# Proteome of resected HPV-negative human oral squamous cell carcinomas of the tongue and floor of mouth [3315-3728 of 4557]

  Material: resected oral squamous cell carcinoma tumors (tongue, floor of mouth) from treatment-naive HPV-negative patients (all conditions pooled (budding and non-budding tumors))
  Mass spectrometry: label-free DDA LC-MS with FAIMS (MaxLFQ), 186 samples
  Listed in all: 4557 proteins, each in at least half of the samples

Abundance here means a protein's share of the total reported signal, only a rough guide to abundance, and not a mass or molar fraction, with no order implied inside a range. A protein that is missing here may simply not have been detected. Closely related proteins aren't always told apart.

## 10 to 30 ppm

| symbol | accession | name |
| --- | --- | --- |
| AAAS | Q9NRG9 | Aladin |
| AARSD1 | Q9BTE6 | Alanyl-tRNA editing protein Aarsd1 |
| ACACB | O00763 | Acetyl-CoA carboxylase 2 |
| ACAD8 | Q9UKU7 | Isobutyryl-CoA dehydrogenase, mitochondrial |
| ACADS | P16219 | Short-chain specific acyl-CoA dehydrogenase, mitochondrial |
| ACAP2 | Q15057 | Arf-GAP with coiled-coil, ANK repeat and PH domain-containing protein 2 |
| ACOT13 | Q9NPJ3 | Acyl-coenzyme A thioesterase 13 |
| ACOX1 | Q15067 | Peroxisomal acyl-coenzyme A oxidase 1 |
| ACSF2 | Q96CM8 | Medium-chain acyl-CoA ligase ACSF2, mitochondrial |
| ACSS2 | Q9NR19 | Acetyl-coenzyme A synthetase, cytoplasmic |
| ADAM10 | O14672 | Disintegrin and metalloproteinase domain-containing protein 10 |
| ADI1 | Q9BV57 | Acireductone dioxygenase |
| ADSS1 | Q8N142 | Adenylosuccinate synthetase isozyme 1 |
| AFAP1L2 | Q8N4X5 | Actin filament-associated protein 1-like 2 |
| AGO2 | Q9UKV8 | Protein argonaute-2 |
| AHCTF1 | Q8WYP5 | Protein ELYS |
| AKAP8L | Q9ULX6 | A-kinase anchor protein 8-like |
| ALOX5AP | P20292 | Arachidonate 5-lipoxygenase-activating protein |
| ANGPTL2 | Q9UKU9 | Angiopoietin-related protein 2 |
| ANKRD22 | Q5VYY1 | Ankyrin repeat domain-containing protein 22 |
| ANO6 | Q4KMQ2 | Anoctamin-6 |
| AP3S1 | Q92572 | AP-3 complex subunit sigma-1 |
| ARAF | P10398 | Serine/threonine-protein kinase A-Raf |
| ARHGAP25 | P42331 | Rho GTPase-activating protein 25 |
| ARHGAP30 | Q7Z6I6 | Rho GTPase-activating protein 30 |
| ARIH1 | Q9Y4X5 | E3 ubiquitin-protein ligase ARIH1 |
| ARL6IP4 | Q66PJ3 | ADP-ribosylation factor-like protein 6-interacting protein 4 |
| ARMCX3 | Q9UH62 | Armadillo repeat-containing X-linked protein 3 |
| ARMT1 | Q9H993 | Damage-control phosphatase ARMT1 |
| ARSA | P15289 | Arylsulfatase A |
| ATP2B1 | P20020 | Plasma membrane calcium-transporting ATPase 1 |
| BABAM2 | Q9NXR7 | BRISC and BRCA1-A complex member 2 |
| BAIAP2L1 | Q9UHR4 | BAR/IMD domain-containing adapter protein 2-like 1 |
| BCL10 | O95999 | B-cell lymphoma/leukemia 10 |
| BCL2L13 | Q9BXK5 | Bcl-2-like protein 13 |
| BDH1 | Q02338 | D-beta-hydroxybutyrate dehydrogenase, mitochondrial |
| BLOC1S3 | Q6QNY0 | Biogenesis of lysosome-related organelles complex 1 subunit 3 |
| BMS1 | Q14692 | Ribosome biogenesis protein BMS1 homolog |
| BRCC3 | P46736 | Lys-63-specific deubiquitinase BRCC36 |
| BUD23 | O43709 | 18S rRNA (guanine-N(7))-methyltransferase |
| BUD31 | P41223 | Protein BUD31 homolog |
| C1orf198 | Q9H425 | Uncharacterized protein C1orf198 |
| C1orf52 | Q8N6N3 | UPF0690 protein C1orf52 |
| CARMIL1 | Q5VZK9 | F-actin-uncapping protein LRRC16A |
| CASP4 | P49662 | Caspase-4 |
| CASP8 | Q14790 | Caspase-8 |
| CCDC50 | Q8IVM0 | Coiled-coil domain-containing protein 50 |
| CCDC88B | A6NC98 | Coiled-coil domain-containing protein 88B |
| CCNK | O75909 | Cyclin-K |
| CCNY | Q8ND76 | Cyclin-Y |
| CCZ1B | P86790 | Vacuolar fusion protein CCZ1 homolog B |
| CD81 | P60033 | CD81 antigen |
| CDC40 | O60508 | Pre-mRNA-processing factor 17 |
| CDC42EP4 | Q9H3Q1 | Cdc42 effector protein 4 |
| CDCP1 | Q9H5V8 | CUB domain-containing protein 1 |
| CDK9 | P50750 | Cyclin-dependent kinase 9 |
| CEP131 | Q9UPN4 | Centrosomal protein of 131 kDa |
| CEP170B | Q9Y4F5 | Centrosomal protein of 170 kDa protein B |
| CERS3 | Q8IU89 | Ceramide synthase 3 |
| CERT1 | Q9Y5P4 | Ceramide transfer protein |
| CFAP20 | Q9Y6A4 | Cilia- and flagella-associated protein 20 |
| CFL2 | Q9Y281 | Cofilin-2 |
| CHMP6 | Q96FZ7 | Charged multivesicular body protein 6 |
| CIAO2A | Q9H5X1 | Cytosolic iron-sulfur assembly component 2A |
| CIAO2B | Q9Y3D0 | Cytosolic iron-sulfur assembly component 2B |
| CMBL | Q96DG6 | Carboxymethylenebutenolidase homolog |
| CMPK2 | Q5EBM0 | UMP-CMP kinase 2, mitochondrial |
| CMTR1 | Q8N1G2 | Cap-specific mRNA (nucleoside-2'-O-)-methyltransferase 1 |
| CNOT2 | Q9NZN8 | CCR4-NOT transcription complex subunit 2 |
| CNOT9 | Q92600 | CCR4-NOT transcription complex subunit 9 |
| COBLL1 | Q53SF7 | Cordon-bleu protein-like 1 |
| COG6 | Q9Y2V7 | Conserved oligomeric Golgi complex subunit 6 |
| COL2A1 | P02458 | Collagen alpha-1(II) chain |
| CPSF2 | Q9P2I0 | Cleavage and polyadenylation specificity factor subunit 2 |
| CRYBG2 | Q8N1P7 | Beta/gamma crystallin domain-containing protein 2 |
| CSTF3 | Q12996 | Cleavage stimulation factor subunit 3 |
| CTBP1 | Q13363 | C-terminal-binding protein 1 |
| CTCF | P49711 | Transcriptional repressor CTCF |
| CTSA | P10619 | Lysosomal protective protein |
| CUL1 | Q13616 | Cullin-1 |
| CUL5 | Q93034 | Cullin-5 |
| CUX1 | P39880 | Homeobox protein cut-like 1 |
| CYB5B | O43169 | Cytochrome b5 type B |
| CYP51A1 | Q16850 | Lanosterol 14-alpha demethylase |
| DAG1 | Q14118 | Dystroglycan 1 |
| DCK | P27707 | Deoxycytidine kinase |
| DCTN6 | O00399 | Dynactin subunit 6 |
| DCUN1D5 | Q9BTE7 | DCN1-like protein 5 |
| DDX52 | Q9Y2R4 | Probable ATP-dependent RNA helicase DDX52 |
| DENND10P1 | Q6NSW5 | Putative DENN domain-containing protein 10 B |
| DHRS1 | Q96LJ7 | Dehydrogenase/reductase SDR family member 1 |
| DICER1 | Q9UPY3 | Endoribonuclease Dicer |
| DMD | P11532 | Dystrophin |
| DNAJC11 | Q9NVH1 | DnaJ homolog subfamily C member 11 |
| DNAJC21 | Q5F1R6 | DnaJ homolog subfamily C member 21 |
| DNAJC5 | Q9H3Z4 | DnaJ homolog subfamily C member 5 |
| DNASE2 | O00115 | Deoxyribonuclease-2-alpha |
| DOCK1 | Q14185 | Dedicator of cytokinesis protein 1 |
| DOCK10 | Q96BY6 | Dedicator of cytokinesis protein 10 |
| DOCK8 | Q8NF50 | Dedicator of cytokinesis protein 8 |
| DOCK9 | Q9BZ29 | Dedicator of cytokinesis protein 9 |
| DOK2 | O60496 | Docking protein 2 |
| DVL1 | O14640 | Segment polarity protein dishevelled homolog DVL-1 |
| EARS2 | Q5JPH6 | Nondiscriminating glutamyl-tRNA synthetase EARS2, mitochondrial |
| ECI2 | O75521 | Enoyl-CoA delta isomerase 2 |
| EHD3 | Q9NZN3 | EH domain-containing protein 3 |
| EIF1AD | Q8N9N8 | Probable RNA-binding protein EIF1AD |
| EIF2B1 | Q14232 | Translation initiation factor eIF2B subunit alpha |
| ELP3 | Q9H9T3 | Elongator complex protein 3 |
| ENDOG | Q14249 | Endonuclease G, mitochondrial |
| ENY2 | Q9NPA8 | Transcription and mRNA export factor ENY2 |
| EPB42 | P16452 | Protein 4.2 |
| EPS15 | P42566 | Epidermal growth factor receptor substrate 15 |
| ERLEC1 | Q96DZ1 | Endoplasmic reticulum lectin 1 |
| EXOC1 | Q9NV70 | Exocyst complex component 1 |
| EXOC7 | Q9UPT5 | Exocyst complex component 7 |
| EXOC8 | Q8IYI6 | Exocyst complex component 8 |
| EXOSC10 | Q01780 | Exosome complex component 10 |
| FADD | Q13158 | FAS-associated death domain protein |
| FAHD2A | Q96GK7 | Oxaloacetate tautomerase FAHD2A, mitochondrial |
| FAM107B | Q9H098 | Protein FAM107B |
| FAM114A2 | Q9NRY5 | Protein FAM114A2 |
| FAM91A1 | Q658Y4 | Protein FAM91A1 |
| FAM98C | Q17RN3 | Protein FAM98C |
| FBXO7 | Q9Y3I1 | F-box only protein 7 |
| FCGRT | P55899 | IgG receptor FcRn large subunit p51 |
| FMNL3 | Q8IVF7 | Formin-like protein 3 |
| FNBP1 | Q96RU3 | Formin-binding protein 1 |
| FTO | Q9C0B1 | Alpha-ketoglutarate-dependent dioxygenase FTO |
| FXR2 | P51116 | RNA-binding protein FXR2 |
| GALK2 | Q01415 | N-acetylgalactosamine kinase |
| GALM | Q96C23 | Galactose mutarotase |
| GATAD2A | Q86YP4 | Transcriptional repressor p66-alpha |
| GGA2 | Q9UJY4 | ADP-ribosylation factor-binding protein GGA2 |
| GIT2 | Q14161 | ARF GTPase-activating protein GIT2 |
| GLRX5 | Q86SX6 | Glutaredoxin-related protein 5, mitochondrial |
| GMPPA | Q96IJ6 | Mannose-1-phosphate guanylyltransferase regulatory subunit alpha |
| GNA15 | P30679 | Guanine nucleotide-binding protein subunit alpha-15 |
| GNL2 | Q13823 | Nucleolar GTP-binding protein 2 |
| GOLT1B | Q9Y3E0 | Vesicle transport protein GOT1B |
| GOSR2 | O14653 | Golgi SNAP receptor complex member 2 |
| GPHN | Q9NQX3 | Gephyrin |
| GSDME | O60443 | Gasdermin-E |
| GSK3A | P49840 | Glycogen synthase kinase-3 alpha |
| GTF2B | Q00403 | Transcription initiation factor IIB |
| GTF2E1 | P29083 | General transcription factor IIE subunit 1 |
| GZMA | P12544 | Granzyme A |
| HBG1 | P69891 | Hemoglobin subunit gamma-1 |
| HBS1L | Q9Y450 | HBS1-like protein |
| HCK | P08631 | Tyrosine-protein kinase HCK |
| HEATR1 | Q9H583 | HEAT repeat-containing protein 1 |
| HELZ2 | Q9BYK8 | 3'-5' exoribonuclease HELZ2 |
| HERC4 | Q5GLZ8 | Probable E3 ubiquitin-protein ligase HERC4 |
| HIP1R | O75146 | Huntingtin-interacting protein 1-related protein |
| HLA-E | P13747 | HLA class I histocompatibility antigen, alpha chain E |
| HMCES | Q96FZ2 | Abasic site processing protein HMCES |
| HMGN4 | O00479 | High mobility group nucleosome-binding domain-containing protein 4 |
| HNRNPLL | Q8WVV9 | Heterogeneous nuclear ribonucleoprotein L-like |
| HOMER3 | Q9NSC5 | Homer protein homolog 3 |
| HSD17B8 | Q92506 | (3R)-3-hydroxyacyl-CoA dehydrogenase |
| HSPA13 | P48723 | Heat shock 70 kDa protein 13 |
| HSPA14 | Q0VDF9 | Heat shock 70 kDa protein 14 |
| HTRA2 | O43464 | Serine protease HTRA2, mitochondrial |
| IBA57 | Q5T440 | Iron-sulfur cluster assembly factor IBA57, mitochondrial |
| IDUA | P35475 | Alpha-L-iduronidase |
| IFT27 | Q9BW83 | Intraflagellar transport protein 27 homolog |
| IGFBP3 | P17936 | Insulin-like growth factor-binding protein 3 |
| IGLV1-40 | P01703 | Immunoglobulin lambda variable 1-40 |
| IGLV8-61 | A0A075B6I0 | Immunoglobulin lambda variable 8-61 |
| IGSF3 | O75054 | Immunoglobulin superfamily member 3 |
| IMP3 | Q9NV31 | U3 small nucleolar ribonucleoprotein protein IMP3 |
| INPP1 | P49441 | Inositol polyphosphate 1-phosphatase |
| INPP5D | Q92835 | Phosphatidylinositol 3,4,5-trisphosphate 5-phosphatase 1 |
| INPP5F | Q9Y2H2 | Phosphatidylinositide phosphatase SAC2 |
| IQSEC1 | Q6DN90 | IQ motif and SEC7 domain-containing protein 1 |
| ISY1 | Q9ULR0 | Pre-mRNA-splicing factor ISY1 homolog |
| ITGA2B | P08514 | Integrin alpha-IIb |
| ITPRID2 | P28290 | Protein ITPRID2 |
| JUNB | P17275 | Transcription factor JunB |
| KANK2 | Q63ZY3 | KN motif and ankyrin repeat domain-containing protein 2 |
| KDM2A | Q9Y2K7 | Lysine-specific demethylase 2A |
| KIF13B | Q9NQT8 | Kinesin-like protein KIF13B |
| KLKB1 | P03952 | Plasma kallikrein |
| KRT23 | Q9C075 | Keratin, type I cytoskeletal 23 |
| LAMTOR3 | Q9UHA4 | Ragulator complex protein LAMTOR3 |
| LARP4 | Q71RC2 | La-related protein 4 |
| LARP7 | Q4G0J3 | La-related protein 7 |
| LAS1L | Q9Y4W2 | Ribosomal biogenesis protein LAS1L |
| LDAH | Q9H6V9 | Lipid droplet-associated hydrolase |
| LGALS8 | O00214 | Galectin-8 |
| LLGL2 | Q6P1M3 | LLGL scribble cell polarity complex component 2 |
| LPXN | O60711 | Leupaxin |
| LRRC40 | Q9H9A6 | Leucine-rich repeat-containing protein 40 |
| LSM7 | Q9UK45 | U6 snRNA-associated Sm-like protein LSm7 |
| LTBP4 | Q8N2S1 | Latent-transforming growth factor beta-binding protein 4 |
| MAGOH | P61326 | Protein mago nashi homolog |
| MAP2K7 | O14733 | Dual specificity mitogen-activated protein kinase kinase 7 |
| MARK3 | P27448 | MAP/microtubule affinity-regulating kinase 3 |
| MCCC1 | Q96RQ3 | Methylcrotonoyl-CoA carboxylase subunit alpha, mitochondrial |
| MCRIP1 | C9JLW8 | Mapk-regulated corepressor-interacting protein 1 |
| MED14 | O60244 | Mediator of RNA polymerase II transcription subunit 14 |
| METTL1 | Q9UBP6 | tRNA (guanine-N(7)-)-methyltransferase |
| MFN2 | O95140 | Mitofusin-2 |
| MIA3 | Q5JRA6 | Transport and Golgi organization protein 1 homolog |
| MINPP1 | Q9UNW1 | Multiple inositol polyphosphate phosphatase 1 |
| MIOS | Q9NXC5 | GATOR2 complex protein MIOS |
| MIX23 | Q4VC31 | Protein MIX23 |
| MMP10 | P09238 | Stromelysin-2 |
| MMS19 | Q96T76 | MMS19 nucleotide excision repair protein homolog |
| MMTAG2 | Q9BU76 | Multiple myeloma tumor-associated protein 2 |
| MORF4L2 | Q15014 | Mortality factor 4-like protein 2 |
| MPG | P29372 | DNA-3-methyladenine glycosylase |
| MPI | P34949 | Mannose-6-phosphate isomerase |
| MPP1 | Q00013 | 55 kDa erythrocyte membrane protein |
| MPP7 | Q5T2T1 | MAGUK p55 subfamily member 7 |
| MRC1 | P22897 | Macrophage mannose receptor 1 |
| MRPL24 | Q96A35 | Large ribosomal subunit protein uL24m |
| MRPL43 | Q8N983 | Large ribosomal subunit protein mL43 |
| MRPL44 | Q9H9J2 | Large ribosomal subunit protein mL44 |
| MRPL46 | Q9H2W6 | Large ribosomal subunit protein mL46 |
| MRPL58 | Q14197 | Large ribosomal subunit protein mL62 |
| MRPS14 | O60783 | Small ribosomal subunit protein uS14m |
| MRPS24 | Q96EL2 | Small ribosomal subunit protein uS3m |
| MRPS28 | Q9Y2Q9 | Small ribosomal subunit protein bS1m |
| MSRA | Q9UJ68 | Mitochondrial peptide methionine sulfoxide reductase |
| MTCH1 | Q9NZJ7 | Mitochondrial carrier homolog 1 |
| MTHFD1L | Q6UB35 | Monofunctional C1-tetrahydrofolate synthase, mitochondrial |
| MTX2 | O75431 | Metaxin-2 |
| MUC16 | Q8WXI7 | Mucin-16 |
| MYCBP | Q99417 | c-Myc-binding protein |
| NADK2 | Q4G0N4 | NAD kinase 2, mitochondrial |
| NAV1 | Q8NEY1 | Neuron navigator 1 |
| NCBP2 | P52298 | Nuclear cap-binding protein subunit 2 |
| NCBP3 | Q53F19 | Nuclear cap-binding protein subunit 3 |
| NCK2 | O43639 | Cytoplasmic protein NCK2 |
| NDE1 | Q9NXR1 | Nuclear distribution protein nudE homolog 1 |
| NDUFA11 | Q86Y39 | NADH dehydrogenase [ubiquinone] 1 alpha subcomplex subunit 11 |
| NDUFB1 | O75438 | NADH dehydrogenase [ubiquinone] 1 beta subcomplex subunit 1 |
| NFIC | P08651 | Nuclear factor 1 C-type |
| NFS1 | Q9Y697 | Cysteine desulfurase |
| NFYB | P25208 | Nuclear transcription factor Y subunit beta |
| NIF3L1 | Q9GZT8 | NIF3-like protein 1 |
| NOB1 | Q9ULX3 | RNA-binding protein NOB1 |
| NOP53 | Q9NZM5 | Ribosome biogenesis protein NOP53 |
| NOP9 | Q86U38 | Nucleolar protein 9 |
| NOS2 | P35228 | Nitric oxide synthase, inducible |
| NRP1 | O14786 | Neuropilin-1 |
| NT5C2 | P49902 | Cytosolic purine 5'-nucleotidase |
| NUBP2 | Q9Y5Y2 | Cytosolic Fe-S cluster assembly factor NUBP2 |
| NUMB | P49757 | Protein numb homolog |
| NUP35 | Q8NFH5 | Nucleoporin NUP35 |
| NUP37 | Q8NFH4 | Nucleoporin Nup37 |
| NUP50 | Q9UKX7 | Nuclear pore complex protein Nup50 |
| NUP62 | P37198 | Nuclear pore glycoprotein p62 |
| OASL | Q15646 | 2'-5'-oligoadenylate synthase-like protein |
| OCIAD2 | Q56VL3 | OCIA domain-containing protein 2 |
| OSBPL9 | Q96SU4 | Oxysterol-binding protein-related protein 9 |
| OVCA2 | Q8WZ82 | Esterase OVCA2 |
| P3H3 | Q8IVL6 | Prolyl 3-hydroxylase 3 |
| P3H4 | Q92791 | Endoplasmic reticulum protein SC65 |
| PAF1 | Q8N7H5 | RNA polymerase II-associated factor 1 homolog |
| PAK4 | O96013 | Serine/threonine-protein kinase PAK 4 |
| PANK4 | Q9NVE7 | 4'-phosphopantetheine phosphatase |
| PBRM1 | Q86U86 | Protein polybromo-1 |
| PCYT2 | Q99447 | Ethanolamine-phosphate cytidylyltransferase |
| PDE12 | Q6L8Q7 | 2',5'-phosphodiesterase 12 |
| PDGFRB | P09619 | Platelet-derived growth factor receptor beta |
| PDK1 | Q15118 | [Pyruvate dehydrogenase (acetyl-transferring)] kinase isozyme 1, mitochondrial |
| PELP1 | Q8IZL8 | Proline-, glutamic acid- and leucine-rich protein 1 |
| PHF14 | O94880 | PHD finger protein 14 |
| PHLDB1 | Q86UU1 | Pleckstrin homology-like domain family B member 1 |
| PI4K2A | Q9BTU6 | Phosphatidylinositol 4-kinase type 2-alpha |
| PIP4P1 | Q86T03 | Type 1 phosphatidylinositol 4,5-bisphosphate 4-phosphatase |
| PIR | O00625 | Pirin |
| PLBD2 | Q8NHP8 | Putative phospholipase B-like 2 |
| PLCG1 | P19174 | 1-phosphatidylinositol 4,5-bisphosphate phosphodiesterase gamma-1 |
| PLEKHA1 | Q9HB21 | Pleckstrin homology domain-containing family A member 1 |
| PLEKHA5 | Q9HAU0 | Pleckstrin homology domain-containing family A member 5 |
| PLTP | P55058 | Phospholipid transfer protein |
| PLXDC2 | Q6UX71 | Plexin domain-containing protein 2 |
| PNKP | Q96T60 | Bifunctional polynucleotide phosphatase/kinase |
| PNO1 | Q9NRX1 | RNA-binding protein PNO1 |
| PNPLA6 | Q8IY17 | Patatin-like phospholipase domain-containing protein 6 |
| POGZ | Q7Z3K3 | Pogo transposable element with ZNF domain |
| PPIE | Q9UNP9 | Peptidyl-prolyl cis-trans isomerase E |
| PPIG | Q13427 | Peptidyl-prolyl cis-trans isomerase G |
| PPIP5K2 | O43314 | Inositol hexakisphosphate and diphosphoinositol-pentakisphosphate kinase 2 |
| PPP1R10 | Q96QC0 | Serine/threonine-protein phosphatase 1 regulatory subunit 10 |
| PPP1R14C | Q8TAE6 | Protein phosphatase 1 regulatory subunit 14C |
| PPWD1 | Q96BP3 | Peptidylprolyl isomerase domain and WD repeat-containing protein 1 |
| PRKD2 | Q9BZL6 | Serine/threonine-protein kinase D2 |
| PRPSAP1 | Q14558 | Phosphoribosyl pyrophosphate synthase-associated protein 1 |
| PSME4 | Q14997 | Proteasome activator complex subunit 4 |
| PSMG2 | Q969U7 | Proteasome assembly chaperone 2 |
| PTCD3 | Q96EY7 | Small ribosomal subunit protein mS39 |
| PTDSS1 | P48651 | Phosphatidylserine synthase 1 |
| PTPN23 | Q9H3S7 | Tyrosine-protein phosphatase non-receptor type 23 |
| PUS7 | Q96PZ0 | Pseudouridylate synthase 7 homolog |
| PWP1 | Q13610 | Periodic tryptophan protein 1 homolog |
| RAB11FIP1 | Q6WKZ4 | Rab11 family-interacting protein 1 |
| RAB12 | Q6IQ22 | Ras-related protein Rab-12 |
| RAB23 | Q9ULC3 | Ras-related protein Rab-23 |
| RAI14 | Q9P0K7 | Ankycorbin |
| RANBP9 | Q96S59 | Ran-binding protein 9 |
| RAP2C | Q9Y3L5 | Ras-related protein Rap-2c |
| RBM12B | Q8IXT5 | RNA-binding protein 12B |
| RBM27 | Q9P2N5 | RNA-binding protein 27 |
| RBM5 | P52756 | RNA-binding protein 5 |
| RCOR1 | Q9UKL0 | REST corepressor 1 |
| RDH13 | Q8NBN7 | Retinol dehydrogenase 13 |
| RETSAT | Q6NUM9 | All-trans-retinol 13,14-reductase |
| RFC2 | P35250 | Replication factor C subunit 2 |
| RFC5 | P40937 | Replication factor C subunit 5 |
| RHOB | P62745 | Rho-related GTP-binding protein RhoB |
| RNASE6 | Q93091 | Ribonuclease K6 |
| RNF40 | O75150 | E3 ubiquitin-protein ligase BRE1B |
| ROCK2 | O75116 | Rho-associated protein kinase 2 |
| RPF2 | Q9H7B2 | Ribosome production factor 2 homolog |
| RPS4Y1 | P22090 | Small ribosomal subunit protein eS4, Y isoform 1 |
| RPS6KA1 | Q15418 | Ribosomal protein S6 kinase alpha-1 |
| RPS6KB1 | P23443 | Ribosomal protein S6 kinase beta-1 |
| RRAGC | Q9HB90 | Ras-related GTP-binding protein C |
| RRM2 | P31350 | Ribonucleoside-diphosphate reductase subunit M2 |
| RRP1B | Q14684 | Ribosomal RNA processing protein 1 homolog B |
| RUNX1 | Q01196 | Runt-related transcription factor 1 |
| SCAMP4 | Q969E2 | Secretory carrier-associated membrane protein 4 |
| SDF2 | Q99470 | Stromal cell-derived factor 2 |
| SDF4 | Q9BRK5 | 45 kDa calcium-binding protein |
| SEC62 | Q99442 | Translocation protein SEC62 |
| SEH1L | Q96EE3 | Nucleoporin SEH1 |
| SELENOO | Q9BVL4 | Protein adenylyltransferase SelO, mitochondrial |
| SETD3 | Q86TU7 | Actin-histidine N-methyltransferase |
| SETD7 | Q8WTS6 | Histone-lysine N-methyltransferase SETD7 |
| SFRP4 | Q6FHJ7 | Secreted frizzled-related protein 4 |
| SHMT1 | P34896 | Serine hydroxymethyltransferase, cytosolic |
| SIRPA | P78324 | Tyrosine-protein phosphatase non-receptor type substrate 1 |
| SKIC2 | Q15477 | Superkiller complex protein 2 |
| SLAIN2 | Q9P270 | SLAIN motif-containing protein 2 |
| SLC1A4 | P43007 | Neutral amino acid transporter A |
| SLC25A10 | Q9UBX3 | Mitochondrial dicarboxylate carrier |
| SLC44A2 | Q8IWA5 | Choline transporter-like protein 2 |
| SMAD2 | Q15796 | Mothers against decapentaplegic homolog 2 |
| SMARCA4 | P51532 | SWI/SNF-related matrix-associated actin-dependent regulator of chromatin subfamily A member 4 |
| SNAPIN | O95295 | SNARE-associated protein Snapin |
| SNRNP27 | Q8WVK2 | U4/U6.U5 small nuclear ribonucleoprotein 27 kDa protein |
| SNX17 | Q15036 | Sorting nexin-17 |
| SNX8 | Q9Y5X2 | Sorting nexin-8 |
| SOAT1 | P35610 | Sterol O-acyltransferase 1 |
| SPN | P16150 | Leukosialin |
| SPPL2A | Q8TCT8 | Signal peptide peptidase-like 2A |
| SPRR2D | P22532 | Small proline-rich protein 2D |
| SRBD1 | Q8N5C6 | S1 RNA-binding domain-containing protein 1 |
| SREK1 | Q8WXA9 | Splicing regulatory glutamine/lysine-rich protein 1 |
| SRPK2 | P78362 | SRSF protein kinase 2 |
| STRN3 | Q13033 | Striatin-3 |
| STX8 | Q9UNK0 | Syntaxin-8 |
| SUPV3L1 | Q8IYB8 | ATP-dependent RNA helicase SUPV3L1, mitochondrial |
| SYMPK | Q92797 | Symplekin |
| SYNGR2 | O43760 | Synaptogyrin-2 |
| TACC2 | O95359 | Transforming acidic coiled-coil-containing protein 2 |
| TAOK1 | Q7L7X3 | Serine/threonine-protein kinase TAO1 |
| TBC1D10A | Q9BXI6 | TBC1 domain family member 10A |
| TBC1D23 | Q9NUY8 | TBC1 domain family member 23 |
| TBK1 | Q9UHD2 | Serine/threonine-protein kinase TBK1 |
| TEX10 | Q9NXF1 | Testis-expressed protein 10 |
| TFB1M | Q8WVM0 | Dimethyladenosine transferase 1, mitochondrial |
| THOC2 | Q8NI27 | THO complex subunit 2 |
| THUMPD3 | Q9BV44 | tRNA (guanine(6)-N(2))-methyltransferase THUMP3 |
| TMBIM6 | P55061 | Bax inhibitor 1 |
| TMED5 | Q9Y3A6 | Transmembrane emp24 domain-containing protein 5 |
| TMEM106B | Q9NUM4 | Transmembrane protein 106B |
| TMOD1 | P28289 | Tropomodulin-1 |
| TOMM22 | Q9NS69 | Mitochondrial import receptor subunit TOM22 homolog |
| TOR1A | O14656 | Torsin-1A |
| TOR4A | Q9NXH8 | Torsin-4A |
| TRIOBP | Q9H2D6 | TRIO and F-actin-binding protein |
| TRNT1 | Q96Q11 | CCA tRNA nucleotidyltransferase 1, mitochondrial |
| TSC22D2 | O75157 | TSC22 domain family protein 2 |
| TTL | Q8NG68 | Tubulin--tyrosine ligase |
| TUFT1 | Q9NNX1 | Tuftelin |
| UBE2O | Q9C0C9 | (E3-independent) E2 ubiquitin-conjugating enzyme |
| UBE2Z | Q9H832 | Ubiquitin-conjugating enzyme E2 Z |
| UBR5 | O95071 | E3 ubiquitin-protein ligase UBR5 |
| UBXN6 | Q9BZV1 | UBX domain-containing protein 6 |
| UFSP2 | Q9NUQ7 | Ufm1-specific protease 2 |
| UNC13D | Q70J99 | Protein unc-13 homolog D |
| UPF2 | Q9HAU5 | Regulator of nonsense transcripts 2 |
| UPF3B | Q9BZI7 | Regulator of nonsense transcripts 3B |
| UQCR10 | Q9UDW1 | Cytochrome b-c1 complex subunit 9 |
| USP47 | Q96K76 | Ubiquitin carboxyl-terminal hydrolase 47 |
| UTP14A | Q9BVJ6 | U3 small nucleolar RNA-associated protein 14 homolog A |
| UTP18 | Q9Y5J1 | U3 small nucleolar RNA-associated protein 18 homolog |
| UTP20 | O75691 | Small subunit processome component 20 homolog |
| VIPAS39 | Q9H9C1 | Spermatogenesis-defective protein 39 homolog |
| VPS18 | Q9P253 | Vacuolar protein sorting-associated protein 18 homolog |
| VSIR | Q9H7M9 | V-type immunoglobulin domain-containing suppressor of T-cell activation |
| WASL | O00401 | Actin nucleation-promoting factor WASL |
| WDR36 | Q8NI36 | WD repeat-containing protein 36 |
| WDR37 | Q9Y2I8 | WD repeat-containing protein 37 |
| WDR44 | Q5JSH3 | WD repeat-containing protein 44 |
| WDR55 | Q9H6Y2 | WD repeat-containing protein 55 |
| WDR82 | Q6UXN9 | WD repeat-containing protein 82 |
| XPO7 | Q9UIA9 | Exportin-7 |
| YARS2 | Q9Y2Z4 | Tyrosine--tRNA ligase, mitochondrial |
| YES1 | P07947 | Tyrosine-protein kinase Yes |
| YTHDC1 | Q96MU7 | YTH domain-containing protein 1 |
| ZCCHC8 | Q6NZY4 | Zinc finger CCHC domain-containing protein 8 |
| ZDHHC5 | Q9C0B5 | Palmitoyltransferase ZDHHC5 |
| ZFP91 | Q96JP5 | E3 ubiquitin-protein ligase ZFP91 |
| ZFYVE19 | Q96K21 | Abscission/NoCut checkpoint regulator |
| ZNF22 | P17026 | Zinc finger protein 22 |
| ZNF638 | Q14966 | Zinc finger protein 638 |
| ZNRD2 | O60232 | Protein ZNRD2 |
| ZW10 | O43264 | Centromere/kinetochore protein zw10 homolog |